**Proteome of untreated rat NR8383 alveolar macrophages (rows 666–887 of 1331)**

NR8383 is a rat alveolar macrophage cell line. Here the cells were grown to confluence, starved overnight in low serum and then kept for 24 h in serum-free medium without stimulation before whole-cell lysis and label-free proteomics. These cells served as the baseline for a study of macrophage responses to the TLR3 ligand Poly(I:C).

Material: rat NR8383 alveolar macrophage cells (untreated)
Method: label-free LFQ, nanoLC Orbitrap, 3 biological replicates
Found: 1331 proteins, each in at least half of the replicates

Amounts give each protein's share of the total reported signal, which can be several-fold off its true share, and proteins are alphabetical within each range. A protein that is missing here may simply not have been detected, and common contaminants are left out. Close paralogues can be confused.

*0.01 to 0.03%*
Abhd16a [Q6MG55]
Abi1 [Q9QZM5]
Acp2 [P20611]
Acsl5 [O88813]
Actr1a [P85515]
Adk [Q64640]
Agt [P01015]
Ahcyl1 [B5DFN2]
Akap13 [F1M3G7]
Alcam [O35112]
Ap1b1 [P52303]
Ap3m1 [P53676]
Apex1 [P43138]
Arcn1 [Q66H80]
Arfgef1 [D4A631]
Arg1 [P07824]
Arl1 [P61212]
Atp2b1 [P11505]
Atp5me [P29419]
Atp5mg [Q6PDU7]
Atp5pd [P31399]
Atp5pf [P21571]
Atp6ap1 [O54715]
B0BNC9 (Quinone oxidoreductase-like protein 2)
Bckdha [P11960]
Calu [O35783]
Camk1 [Q63450]
Caprin1 [Q5M9G3]
Card9 [Q9EPY0]
Casp1 [P43527]
Cast [P27321]
Cd9 [P40241]
Celf2 [Q792H5]
Chchd6 [D4A7N1]
Cisd1 [B0K020]
Clic4 [Q9Z0W7]
Clip2 [O55156]
Commd3 [Q6P9U3]
Cops4 [Q68FS2]
Cpt2 [P18886]
Crk [Q63768]
Csnk2a1 [P19139]
Ctbs [Q01460]
Ctss [Q02765]
Cyb5r3 [P20070]
Ddx46 [Q62780]
Degs1 [Q5XIF5]
Des [P48675]
Dlg1 [Q62696]
Echs1 [P14604]
Eci1 [P23965]
Edc4 [Q3ZAV8]
Ehd1 [Q641Z6]
Eif2ak2 [Q63184]
Eif2b5 [Q64350]
Eif3g [Q5RK09]
Eif5 [Q07205]
Etfdh [Q6UPE1]
Exoc3 [Q62825]
Ezr [P31977]
Fam162a [Q4QQV3]
Fgr [Q6P6U0]
Flot1 [Q9Z1E1]
Flot2 [Q9Z2S9]
Fmr1 [Q80WE1]
Gak [P97874]
Gbp2 [Q63663]
Gclc [P19468]
Gdf15 [Q9Z0J6]
Gfm1 [Q07803]
Git1 [Q9Z272]
Glg1 [Q62638]
Glo1 [Q6P7Q4]
Gmfb [Q63228]
Gnb1 [P54311]
Gys1 [A2RRU1]
Hadh [Q9WVK7]
Hexa [Q641X3]
Hnrnpd [Q9JJ54]
Hsd17b11 [Q6AYS8]
Irgm [Q6AYC2]
Itgb1 [P49134]
Kidins220 [Q9EQG6]
Lactb2 [Q561R9]
Lbr [O08984]
Ldhb [P42123]
Lgals3bp [O70513]
Lmnb1 [P70615]
Mapk1 [P63086]
Mccc2 [Q5XIT9]
Me1 [P13697]
Memo1 [Q4QQR9]
Mfn2 [Q8R500]
Mmp12 [Q63341]
Mpst [P97532]
Mtdh [Q9Z1W6]
Mthfd1 [P27653]
Mvd [Q62967]
Myg1 [Q641W2]
Napa [P54921]
Ndrg1 [Q6JE36]
Nit1 [Q7TQ94]
Nit2 [Q497B0]
Nme2 [P19804]
Npm1 [P13084]
Nptn [P97546]
Nqo1 [P05982]
Nr3c1 [P06536]
Nsdhl [Q5PPL3]
Nudc [Q63525]
Nudt21 [Q4KM65]
Oas3 [Q5MYT7]
Opa1 [Q2TA68]
Park7 [O88767]
Pcna [P04961]
Pcyox1 [Q99ML5]
Pdia4 [P38659]
Pelp1 [Q56B11]
Phyhd1 [Q5BJP9]
Pi4k2a [Q99M64]
Pip4k2a [Q9R0I8]
Pkn1 [Q63433]
Plek [Q4KM33]
Plod3 [Q5U367]
Pmpca [P20069]
Pon2 [Q6AXM8]
Ppp1r7 [Q5HZV9]
Ppp2r1b [Q4QQT4]
Ppp2r2a/Ppp2r2d [P36876]
Ppp3ca [P63329]
Preb [Q9WTV0]
Prkaa1 [P54645]
Prmt1 [Q63009]
Prps1/Prps2 [P60892]
Psmd9 [Q9WTV5]
Ptges3 [P83868]
Ptk2b [P70600]
Ptpn7 [P49445]
Pura [P86252]
Pycr2 [Q6AY23]
Rab1A [Q6NYB7]
Rab8b [P70550]
Ripk3 [Q9Z2P5]
Rpl10 [Q6PDV7]
Rpl14 [Q63507]
Rpl15 [P61314]
Rpl17 [P24049]
Rpl21 [P20280]
Rplp1 [P19944]
Rps13 [P62278]
Rps21 [P05765]
Rtcb [Q6AYT3]
Rtn3 [Q6RJR6]
Sae1 [Q6AXQ0]
Sarnp [Q498U4]
Sccpdh [Q6AY30]
Scfd1 [Q62991]
Sec13 [Q5XFW8]
Septin7 [Q9WVC0]
Septin8 [B0BNF1]
Serbp1 [Q6AXS5]
Sh3glb1 [Q6AYE2]
Sirt2 [Q5RJQ4]
Skp1 [Q6PEC4]
Slk [O08815]
Smpdl3a [Q641Z7]
Snapin [P60192]
Snx3 [Q5U211]
Snx5 [B1H267]
Soat1 [O70536]
Spr [P18297]
Sqstm1 [O08623]
Stambp [Q8R424]
Stat5a [Q62771]
Stmn1 [P13668]
Sugt1 [B0BN85]
Syk [Q64725]
Synj1 [Q62910]
Taok3 [Q53UA7]
Timm13 [P62076]
Timm8a [Q9WVA1]
Tmed7 [D3ZTX0]
Tmed9 [Q5I0E7]
Tollip [A2RUW1]
Tomm22 [Q75Q41]
Tpr [F1MA98]
Tubb3 [Q4QRB4]
Txnl1 [Q920J4]
Ufl1 [B2GV24]
Ugt1a6 [P08430]
Uqcrc2 [P32551]
Usp15 [Q9R085]
Vac14 [Q80W92]
Vapa [Q9Z270]
Vps4a [Q793F9]
Vti1b [P58200]
Wdr81 [D4A929]
Xpo1 [Q80U96]
Yif1b [Q6PEC3]
Ywhaq [P68255]

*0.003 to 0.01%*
Abcf1 [Q6MG08]
Anp32a [P49911]
Araf [P14056]
Camk2d [P15791]
Coro1a [Q91ZN1]
Emc8 [Q5FVL2]
Fuca1 [P17164]
Gnai3 [P08753]
Grb2 [P62994]
Hibadh [P29266]
Mmp9 [P50282]
Mrpl10 [P0C2C4]
Mrpl38 [Q5PQN9]
Nop58 [Q9QZ86]
Pcmt1 [P22062]
Pla2g15 [Q675A5]
Slc25a20 [P97521]
Stxbp1 [P61765]
Tmem33 [Q9Z142]
Tmem43 [Q5XIP9]
Ubxn1 [Q499N6]
Vps45 [O08700]